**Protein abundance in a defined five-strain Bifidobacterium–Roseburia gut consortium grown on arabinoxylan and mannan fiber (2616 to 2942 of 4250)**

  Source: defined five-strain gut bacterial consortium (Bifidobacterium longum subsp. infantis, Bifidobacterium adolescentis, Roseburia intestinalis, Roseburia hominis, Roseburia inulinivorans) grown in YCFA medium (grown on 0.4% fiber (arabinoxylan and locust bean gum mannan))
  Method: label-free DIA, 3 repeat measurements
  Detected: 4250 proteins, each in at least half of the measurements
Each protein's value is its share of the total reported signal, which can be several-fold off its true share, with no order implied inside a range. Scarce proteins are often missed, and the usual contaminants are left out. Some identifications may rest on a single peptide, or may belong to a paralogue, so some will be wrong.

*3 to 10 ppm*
  A0AAQ2UAI4 HTH cro/C1-type domain-containing protein
  A0AAQ2UDR7 Bacterial mobilization protein MobC
  A0AAQ2Z984 Heme response regulator HssR
  aga alpha-galactosidase [A1A3S4] from Bifidobacterium adolescentis
  alaS Alanine--tRNA ligase [B7GSA1] from Bifidobacterium longum
  alsB D-allose-binding periplasmic protein [C7GDR0]
  araQ_3 ABC transporter, permease protein [C7G6G4]
  araR_2 Arabinose metabolism transcriptional repressor [A0AAQ2UCP6]
  aspC Aspartate--tRNA(Asp/Asn) ligase [G2SXU0]
  atpF ATP synthase subunit b [A1A3C9] from Bifidobacterium adolescentis
  atpH ATP synthase subunit delta [B7GTZ0] from Bifidobacterium longum
  axe1-6A_2 Carbohydrate acetyl esterase/feruloyl esterase [A0AAQ2UGT2]
  BAD_0170 4-oxalocrotonate tautomerase [A0ZZR8] from Bifidobacterium adolescentis
  BAD_0254 biotin carboxylase [A1A002] from Bifidobacterium adolescentis
  BAD_0305 Possible 2-hydroxyacid dehydrogenase [A1A053] from Bifidobacterium adolescentis
  BAD_0679 Two-component system response regulator [A1A177] from Bifidobacterium adolescentis
  BAD_0802 Probable transcriptional regulatory protein BAD_0802 [A1A1K0] from Bifidobacterium adolescentis
  BAD_1096 Protein in PfkB family of sugar kinases [A1A2E4] from Bifidobacterium adolescentis
  barA_1 Circadian input-output histidine kinase CikA [A0AAQ2UBL9]
  bga Beta-galactosidase [A0AAQ2UEV6]
  bioD1 ATP-dependent dethiobiotin synthetase BioD [A0AAQ2Z506]
  Blon_0035 Alkyl hydroperoxide reductase C [B7GSI9] from Bifidobacterium longum
  Blon_0077 non-specific serine/threonine protein kinase [B7GSM9] from Bifidobacterium longum
  Blon_0264 FAD dependent oxidoreductase [B7GTV1] from Bifidobacterium longum
  Blon_0372 Aldo/keto reductase [B7GMY7] from Bifidobacterium longum
  Blon_0402 DNA-binding protein [B7GN17] from Bifidobacterium longum
  Blon_0427 Acyl-CoA synthetase [B7GN41] from Bifidobacterium longum
  Blon_0517 ABC transporter related [B7GP18] from Bifidobacterium longum
  Blon_0538 UDP-glucose 4-epimerase [B7GP39] from Bifidobacterium longum
  Blon_0565 Glucokinase [B7GP65] from Bifidobacterium longum
  Blon_0701 UspA domain protein [B7GPS5] from Bifidobacterium longum
  Blon_0709 ABC-type polar-amino-acid transporter [B7GPT3] from Bifidobacterium longum
  Blon_0759 ABC transporter related [B7GPY3] from Bifidobacterium longum
  Blon_0862 ABC transporter related [B7GQ82] from Bifidobacterium longum
  Blon_0875 N-acylglucosamine 2-epimerase [B7GQ95] from Bifidobacterium longum
  Blon_0927 DUF3710 domain-containing protein [B7GQE7] from Bifidobacterium longum
  Blon_0953 Lipolytic enzyme, G-D-S-L family [B7GQH2] from Bifidobacterium longum
  Blon_1169 UTP--glucose-1-phosphate uridylyltransferase [B7GR29] from Bifidobacterium longum
  Blon_1574 branched-chain-amino-acid transaminase [B7GS73] from Bifidobacterium longum
  Blon_1590 SUF system FeS assembly protein, NifU family [B7GS89] from Bifidobacterium longum
  Blon_1730 Phosphate acetyltransferase [B7GSX5] from Bifidobacterium longum
  Blon_1889 Peptidase M20 [B7GTQ4] from Bifidobacterium longum
  Blon_1941 Phosphoribosylformylglycinamidine synthase [B7GU65] from Bifidobacterium longum
  Blon_1961 Aldehyde dehydrogenase [B7GU83] from Bifidobacterium longum
  Blon_2016 Beta-galactosidase [B7GUD7] from Bifidobacterium longum
  Blon_2151 Phosphate-specific transport system accessory protein PhoU [B7GUR6] from Bifidobacterium longum
  Blon_2286 biotin carboxylase [B7GNI8] from Bifidobacterium longum
  Blon_2308 Short-chain dehydrogenase/reductase SDR [B7GNL0] from Bifidobacterium longum
  Blon_2322 FAD-dependent pyridine nucleotide-disulphide oxidoreductase [B7GNM4] from Bifidobacterium longum
  Blon_2336 alpha-L-fucosidase [B7GNN8] from Bifidobacterium longum
  Blon_2376 UDP-galactopyranose mutase [B7GNS5] from Bifidobacterium longum
  Blon_2469 ATPase, P-type (Transporting), HAD superfamily, subfamily IC [B7GPC8] from Bifidobacterium longum
  Blon_2483 G5 domain protein [B7GPE2] from Bifidobacterium longum
  Blon_2495 Single-stranded nucleic acid binding R3H domain protein [B7GPF4] from Bifidobacterium longum
  C0FQV8 HTH deoR-type domain-containing protein
  C0FWH8 Uncharacterized protein
  C0FYR1 Antitoxin
  C0FYT9 DUF1911 domain-containing protein
  C0G031 Phosphoenolpyruvate-dependent sugar phosphotransferase system, EIIA 2
  cbgA Beta-galactosidase [C7GE32]
  ccpA_4 Catabolite control protein A [C7GF53]
  ccpA_7 Catabolite control protein A [C7G6Y0]
  cls_2 Cardiolipin synthase [A0AAQ2Z7G0]
  cobK tRNA (guanine(46)-N(7))-methyltransferase [C7GA38]
  cph2_1 Diguanylate cyclase (GGDEF) domain protein [C7GAM8]
  csm1 CRISPR system single-strand-specific deoxyribonuclease Cas10/Csm1 (subtype III-A) [C7G6C7]
  csm4 CRISPR system Cms protein Csm4 [A0AAQ2UD29]
  cynR_3 HTH-type transcriptional regulator CynR [A0AAQ2Z8I9]
  dhaS_1 HTH-type dhaKLM operon transcriptional activator DhaS [C7GDM4]
  dinB DNA polymerase IV [C7GFG5]
  dnaG DNA primase [G2T137]
  dnaJ Chaperone protein DnaJ [B7GQV8] from Bifidobacterium longum
  efp Elongation factor P [B7GPV9] from Bifidobacterium longum
  era_2 GTPase Era [C7G870]
  folT Folate transporter FolT [A0AAQ2Z635]
  galT1 Galactose-1-phosphate uridylyltransferase [A1A330] from Bifidobacterium adolescentis
  gatC Aspartyl/glutamyl-tRNA(Asn/Gln) amidotransferase subunit C [B7GTU5] from Bifidobacterium longum
  glnB_3 Nitrogen regulatory protein P-II [C7G994]
  gltL ATP binding protein of ABC transporter for glutamate_aspartate [A1A0Q3] from Bifidobacterium adolescentis
  gltX Glutamate--tRNA ligase [B7GT97] from Bifidobacterium longum
  gmr_1 Cyclic di-GMP phosphodiesterase Gmr [C7G8N7]
  gnt 6-phosphogluconate dehydrogenase, decarboxylating [A1A126] from Bifidobacterium adolescentis
  graR_1 Stage 0 sporulation protein A homolog [C7G5R6]
  hypA Hydrogenase maturation factor HypA [C7GER1]
  hypBA1_1 Non-reducing end beta-L-arabinofuranosidase [A0AAQ2Z7V2]
  iap_3 Endopeptidase p60 [A0AAQ2Z6K3]
  immR_4 DNA-binding helix-turn-helix protein [C7GGJ6]
  infB Translation initiation factor IF-2 [B7GNA3] from Bifidobacterium longum
  irtA ABC transporter, ATP-binding protein [C7GDV0]
  ldh_2 L-lactate dehydrogenase [C7GCB8]
  lhgO L-2-hydroxyglutarate oxidase LhgO [A0AAQ2U8D7]
  ltaS Lipoteichoic acid synthase [A0AAQ2Z7M1]
  lytC_2 N-acetylmuramoyl-L-alanine amidase [C7G7F0]
  mcp4_2 Methyl-accepting chemotaxis protein 4 [A0AAQ2UA41]
  mcpB Methyl-accepting chemotaxis protein McpB [C7G9B2]
  mepM_3 Murein DD-endopeptidase MepM [C7G8D3]
  mgl_1 homocysteine desulfhydrase [C7G5M3]
  mgtE Magnesium transporter MgtE [A0AAQ2UCW9]
  mscS Small-conductance mechanosensitive channel [C7GAG6]
  murA UDP-N-acetylglucosamine 1-carboxyvinyltransferase [A0ZZT1] from Bifidobacterium adolescentis
  murI Glutamate racemase [G2SY67]
  nadD Probable nicotinate-nucleotide adenylyltransferase [C7G7T4]
  nrdD Anaerobic ribonucleoside triphosphate reductase [A1A2R4] from Bifidobacterium adolescentis
  oppB_2 ABC transporter, permease protein [C7GBM8]
  pknB Serine/threonine-protein kinase PknB [A0AAQ2UEA9]
  polC_4 DNA polymerase III PolC-type [C7G8J4]
  pseI Pseudaminic acid synthase [A0AAQ2UFS7]
  pta Phosphate acetyltransferase [A1A186] from Bifidobacterium adolescentis
  ptsH_2 Phosphocarrier protein HPr [C7GD81]
  pulA Pullulanase [A0AAQ2Z5P9]
  purD Phosphoribosylamine--glycine ligase [B7GU82] from Bifidobacterium longum
  purF Amidophosphoribosyltransferase [B7GU80] from Bifidobacterium longum
  pyrE Orotate phosphoribosyltransferase [B7GRU8] from Bifidobacterium longum
  pyrE_2 Orotate phosphoribosyltransferase [C7G886]
  radA_2 DNA repair protein RadA [C7GG82]
  recA Protein RecA [B7GQG8] from Bifidobacterium longum
  regX3_3 Stage 0 sporulation protein A homolog [C7GE14]
  resE_4 histidine kinase [C7G6W1]
  RHOM_00015 Uncharacterized protein [G2SZF4]
  RHOM_00225 Stage 0 sporulation protein A homolog [G2SZ16]
  RHOM_00240 ABC transporter-like protein [G2SZ19]
  RHOM_00400 Na/Pi-cotransporter II-related protein [G2SZ49]
  RHOM_00600 Vancomycin resistance protein [G2SZJ3]
  RHOM_00610 Negative regulator of flagellin synthesis [G2SZJ5]
  RHOM_00890 Amino acid adenylation domain protein [G2SZQ1]
  RHOM_01060 Methyl-accepting chemotaxis protein [G2SZA0]
  RHOM_01090 Hypothetical RNA methyltransferase-like protein [G2SZA6]
  RHOM_01105 DUF1016 domain-containing protein [G2SZA9]
  RHOM_01255 Methyl-accepting chemotaxis protein [G2SZD6]
  RHOM_01375 Metal dependent phosphohydrolase [G2SZR3]
  RHOM_01735 DUF1835 domain-containing protein [G2SZY5]
  RHOM_01955 Putative transcriptional regulator [G2T0I1]
  RHOM_02185 Signaling protein [G2T1R5]
  RHOM_02195 Pyruvate formate-lyase-activating enzyme [G2T1R7]
  RHOM_02890 Uncharacterized protein [G2T056]
  RHOM_02930 Nucleic acid methylase [G2T0M6]
  RHOM_03055 ABC transporter [G2T0Q1]
  RHOM_03220 ABC transporter ATP-binding protein/permease [G2T0T4]
  RHOM_03405 Methyl-accepting chemotaxis protein [G2T218]
  RHOM_03570 Monosaccharide ABC transporter membrane protein, CUT2 family [G2T251]
  RHOM_03630 GTP pyrophosphokinase [G2T263]
  RHOM_03750 HPt domain-containing protein [G2T077]
  RHOM_03775 HAD family hydrolase [G2T082]
  RHOM_03780 beta-N-acetylhexosaminidase [G2T083]
  RHOM_03950 Methyl-accepting transducer domain-containing protein [G2T0B7]
  RHOM_04530 Fe(3+)-transporting ATPase [G2T283]
  RHOM_04905 RNA methylase [G2T132]
  RHOM_04925 Deoxyguanosinetriphosphate triphosphohydrolase-like protein [G2T136]
  RHOM_04940 SAM-dependent methyltransferase [G2T139]
  RHOM_04945 Uridine kinase [G2T140]
  RHOM_04995 MTA/SAH nucleosidase [G2T150]
  RHOM_05315 Fe2+/Zn2+ uptake regulation protein [G2T2F9]
  RHOM_05370 Orn/Lys/Arg decarboxylase major region [G2T2H0]
  RHOM_05385 Carboxynorspermidine decarboxylase [G2T2H3]
  RHOM_05435 Glutamine ABC transporter ATP-binding protein [G2T2I3]
  RHOM_05500 Peptidase U32 [G2T2J6]
  RHOM_05855 Acetyltransferase [G2SWK6]
  RHOM_05970 Stage 0 sporulation protein A homolog [G2SWM9]
  RHOM_06005 Ribonuclease H [G2SWN6]
  RHOM_06230 Acetolactate synthase [G2T1D5]
  RHOM_06360 Stage 0 sporulation protein A homolog [G2T1G1]
  RHOM_06460 Macrolide export ATP-binding/permease MacB [G2T2M6]
  RHOM_06630 Catabolite control protein A [G2T2R0]
  RHOM_06635 4-alpha-glucanotransferase [G2T2R1]
  RHOM_06640 Diacylglycerol kinase catalytic region [G2T2R2]
  RHOM_06655 tRNA/rRNA methyltransferase SpoU type domain-containing protein [G2T2R5]
  RHOM_06995 Chemotaxis protein MotB [G2T3E3]
  RHOM_07760 PhoH-like protein [G2T1J2]
  RHOM_07835 Probable transcriptional regulatory protein RHOM_07835 [G2T1K7]
  RHOM_07920 PTS system, N-acetylglucosamine-specific IIBC component [G2T1M4]
  RHOM_07930 Transcriptional antiterminator, BglG [G2T1M6]
  RHOM_08810 DNA repair protein RecN [G2T3Q9]
  RHOM_08825 Putative hemolysin [G2T3R2]
  RHOM_08875 Pseudouridine synthase [G2T3S2]
  RHOM_09670 DNA topoisomerase (ATP-hydrolyzing) [G2SXD1]
  RHOM_09675 DNA topoisomerase (ATP-hydrolyzing) [G2SXD2]
  RHOM_09725 Putative transcriptional regulator [G2SXL9]
  RHOM_10195 SUF system FeS cluster assembly SufBD core domain-containing protein [G2T356]
  RHOM_10200 Fe-S cluster assembly protein SufB [G2T357]
  RHOM_10790 ATPase [G2T3Y0]
  RHOM_11210 Serine acetyltransferase [G2SXJ4]
  RHOM_11340 Protein-export membrane protein SecG [G2SXV0]
  RHOM_11605 Chaperone protein DnaK [G2SY03]
  RHOM_11840 Abortive infection protein, putative [G2T431]
  RHOM_11855 C_GCAxxG_C_C family protein [G2T434]
  RHOM_11860 Nicotinate phosphoribosyltransferase [G2T435]
  RHOM_11905 PDZ domain-containing protein [G2T444]
  RHOM_11945 DNA-directed RNA polymerase subunit M [G2T452]
  RHOM_12030 Glycosyl transferase GT26 family protein [G2T469]
  RHOM_12060 Uncharacterized protein [G2T475]
  RHOM_12180 Uncharacterized protein [G2T556]
  RHOM_12335 Uncharacterized protein [G2T587]
  RHOM_12350 Type 12 methyltransferase [G2T590]
  RHOM_12670 Stage 0 sporulation protein A homolog [G2SY54]
  RHOM_12910 Metal-dependent hydrolase [G2SYA2]
  RHOM_13395 RNA methyltransferase [G2T5D7]
  RHOM_13445 DUF1344 domain-containing protein [G2T5E7]
  RHOM_13460 HTH cro/C1-type domain-containing protein [G2T5F0]
  RHOM_13980 DUF1837 domain-containing protein [G2SYF2]
  RHOM_14045 HTH-type transcriptional regulator SarZ [G2SYG5]
  RHOM_14280 Stage 0 sporulation protein A homolog [G2T4J5]
  RHOM_14335 Nucleoid-associated protein RHOM_14335 [G2T4K6]
  RHOM_14365 EcsC family protein [G2T4L2]
  RHOM_15020 Hemerythrin [G2SYL3]
  RHOM_15145 NADPH-dependent FMN reductase-like domain-containing protein [G2SYN8]
  RHOM_15900 histidine kinase [G2T5X8]
  RHOM_15935 Uncharacterized protein [G2T5Y5]
  RHOM_15980 Alanine racemase [G2T5Z4]
  RHOM_15990 Amidohydrolase [G2T5Z6]
  RHOM_16010 Transcription repressor of fructose operon FruR [G2T600]
  RHOM_16210 Radical SAM domain-containing protein [G2SYT7]
  RHOM_16820 Putative phosphatase [G2T529]
  RIL182_00620 Tim44-like domain-containing protein [C7G598]
  RIL182_00654 ASCH domain-containing protein [A0AAQ2U9C0]
  RIL182_00679 TIGR02677 family protein [C7G9S8]
  RIL182_00688 TRAP transporter solute receptor, TAXI family [A0AAQ2U9E3]
  RIL182_00739 Uncharacterized protein [C7G9K8]
  RIL182_00785 Uncharacterized protein [A0AAQ2Z567]
  RIL182_00852 HD-GYP domain protein [A0AAQ2UCM0]
  RIL182_00877 Uncharacterized protein [C7GDU7]
  RIL182_00890 Transcriptional regulator, MarR family [C7G8Z1]
  RIL182_00916 Cadherin-like beta-sandwich-like domain-containing protein [C7G8T5]
  RIL182_01032 Integrase [C7G6N5]
  RIL182_01038 Spore protein YkvP/CgeB glycosyl transferase-like domain-containing protein [A0AAQ2U9G4]
  RIL182_01066 Uncharacterized protein [A0AAQ2UAZ4]
  RIL182_01138 RiboL-PSP-HEPN domain-containing protein [A0AAQ2UAZ7]
  RIL182_01163 Uncharacterized protein [A0AAQ2Z6M8]
  RIL182_01186 Gylcosyl hydrolase 115 C-terminal domain-containing protein [C7GE43]
  RIL182_01187 SGNH hydrolase-type esterase domain-containing protein [C7GE42]
  RIL182_01322 Resolvase, N-terminal domain protein [C7GIC8]
  RIL182_01373 HD domain-containing protein [A0AAQ2UAK9]
  RIL182_01465 Leucine-rich repeat domain-containing protein [A0AAQ2UAV3]
  RIL182_01493 Uncharacterized protein [C7GF14]
  RIL182_01500 DUF1016 domain-containing protein [A0AAQ2UCX3]
  RIL182_01570 Uncharacterized protein [A0AAQ2UB14]
  RIL182_01990 Uncharacterized protein [C7GH89]
  RIL182_01997 Uncharacterized protein [A0AAQ2UE12]
  RIL182_02020 DUF1016 domain-containing protein [A0AAQ2UCK4]
  RIL182_02276 SSB [C7GC33]
  RIL182_02278 Uncharacterized protein [C7GC35]
  RIL182_02279 Mu-Gam protein, DNA end protection [C7GC36]
  RIL182_02287 Uncharacterized protein [C7GC45]
  RIL182_02290 HTH cro/C1-type domain-containing protein [C7GC48]
  RIL182_02293 Restriction endonuclease [C7GC51]
  RIL182_02294 Protease, ATP dependent, HslV-like [C7GC52]
  RIL182_02307 Conjugal transfer protein [A0AAQ2UBJ3]
  RIL182_02324 Tetratricopeptide repeat protein [C7GCU5]
  RIL182_02335 Uncharacterized protein [C7GCT0]
  RIL182_02348 Heavy metal-associated domain protein [C7GFK5]
  RIL182_02359 ABC transporter, solute-binding protein [C7GFM0]
  RIL182_02369 Acetyltransferase, GNAT family [C7GFN4]
  RIL182_02404 Stage 0 sporulation protein A homolog [C7GA03]
  RIL182_02439 Mobile element protein CD1107-like domain-containing protein [A0AAQ2UDH8]
  RIL182_02517 Phage head-tail adaptor [C7GGE4]
  RIL182_02556 DUF4062 domain-containing protein [C7GHW4]
  RIL182_02659 Capsular polysaccharide phosphotransferase cps12A [A0AAQ2Z785]
  RIL182_02665 Putative iron-only hydrogenase system regulator [C7GER4]
  RIL182_02672 DUF3990 domain-containing protein [C7GEQ6]
  RIL182_02713 TIR domain-containing protein [C7GDA5]
  RIL182_02785 Membrane-associated protease 1 [C7GEE9]
  RIL182_02786 Membrane-associated protease 1 [C7GEF0]
  RIL182_02796 DUF975 family protein [C7GEG3]
  RIL182_02831 DUF1385 domain-containing protein [A0AAQ2UCR9]
  RIL182_02839 Methyltransferase type 11 domain-containing protein [A0AAQ2Z7E0]
  RIL182_02870 Uracil-DNA glycosylase-like domain-containing protein [C7GAK6]
  RIL182_02886 Signaling protein [A0AAQ2UEA7]
  RIL182_02917 HTH cro/C1-type domain-containing protein [C7GAF1]
  RIL182_02923 ANTAR domain protein [C7GAE2]
  RIL182_02956 Uncharacterized protein [C7GAA5]
  RIL182_02990 Stage 0 sporulation protein A homolog [C7GGB1]
  RIL182_03016 TOBE domain protein [C7GGF8]
  RIL182_03024 Threonine/serine exporter family protein [A0AAQ2UEF7]
  RIL182_03037 Aminodeoxychorismate lyase [C7GD39]
  RIL182_03069 UPF0122 protein RIL182_03069 [C7GEV8]
  RIL182_03093 Bacterial membrane protein YfhO [A0AAQ2Z7T2]
  RIL182_03124 Uncharacterized protein [C7G6W4]
  RIL182_03128 1,4-beta-xylanase [A0AAQ2UGG5]
  RIL182_03174 Renal dipeptidase family protein [C7G723]
  RIL182_03218 Glycosyltransferase, group 2 family protein [C7G772]
  RIL182_03249 Toxin-antitoxin system, toxin component [A0AAQ2UF18]
  RIL182_03277 GNAT family acetyltransferase [C7G7D9]
  RIL182_03403 Uncharacterized protein [C7G8K7]
  RIL182_03422 Uncharacterized protein [C7G8I7]
  RIL182_03505 Putative component of 'biosynthetic module' domain-containing protein [C7G890]
  RIL182_03523 Right handed beta helix domain-containing protein [C7G871]
  RIL182_03679 Flagellar capping protein [C7G6T0]
  RIL182_03716 DegT/DnrJ/EryC1/StrS aminotransferase family protein [C7GBF9]
  RIL182_03717 WbqC-like protein [A0AAQ2Z8B7]
  RIL182_03743 Peptidase [A0AAQ2UI72]
  RIL182_03787 Purine biosynthesis protein PurH [C7GBP1]
  RIL182_03796 ABC transporter, solute-binding protein [C7GBP7]
  RIL182_03808 O-methyltransferase domain protein [C7GEK4]
  RIL182_03837 Glyoxalase family protein [C7GEN6]
  RIL182_03842 Uncharacterized protein [C7GEP1]
  RIL182_03975 Extracellular exo-alpha-(1->5)-L-arabinofuranosidase [A0AAQ2Z8F4]
  RIL182_04014 DUF951 domain-containing protein [C7G9A8]
  RIL182_04033 Transcriptional regulator, LuxR family [C7G988]
  RIL182_04139 Fido domain-containing protein [A0AAQ2UIR0]
  ROSEINA2194_01158 Uncharacterized protein [C0FR04]
  rsiV Anti-sigma-V factor RsiV [C7G713]
  sbcC Nuclease SbcCD subunit C [A0AAQ2Z7R9]
  secF Multifunctional fusion protein [G2T409]
  sleB_1 Cell Wall Hydrolase [C7G584]
  slyA_7 Transcriptional regulator SlyA [C7G956]
  smc_4 Chromosome partition protein Smc [A0AAQ2UBY1]
  sulP C4-dicarboxylic acid transporter DauA [C7GFV4]
  swrC Swarming motility protein SwrC [A0AAQ2UBD5]
  tagF CDP-glycerol:poly(Glycerophosphate) glycerophosphotransferase [C7G9G8]
  tepA Translocation-enhancing protein TepA [A0AAQ2UEN4]
  thiG Thiazole synthase [A0ZZI7] from Bifidobacterium adolescentis
  tlyC Hemolysin C [A0AAQ2UAD3]
  trpA Tryptophan synthase alpha chain [C7G854]
  trpD Anthranilate phosphoribosyltransferase [B7GQH3] from Bifidobacterium longum
  trpD Anthranilate phosphoribosyltransferase [A0AAQ2UD39]
  tuaG Teichuronic acid biosynthesis glycosyltransferase TuaG [A0AAQ2UFR7]
  tyrS Tyrosine--tRNA ligase [B7GTN2] from Bifidobacterium longum
  uvrA_2 UvrABC system protein A [A0AAQ2UBS4]
  uxuA_1 Mannonate dehydratase [A0AAQ2UAY1]
  valS Valine--tRNA ligase [B7GTW0] from Bifidobacterium longum
  xylR Transcriptional regulator, AraC family [C7GI55]
  yedQ_2 Diguanylate cyclase YedQ [A0AAQ2U8Z7]
  yfkN_2 5'-nucleotidase, C-terminal domain protein [C7G5W1]
  yicI alpha-D-xyloside xylohydrolase [A0AAQ2Z6B7]
  ykvP_4 Spore protein YkvP [C7GBG8]
  ypdB_2 Stage 0 sporulation protein A homolog [A0AAQ2U9U9]
  ywaC_2 GTP pyrophosphokinase YwaC [C7GFB6]
  yxiD Ribonuclease YxiD [C7G875]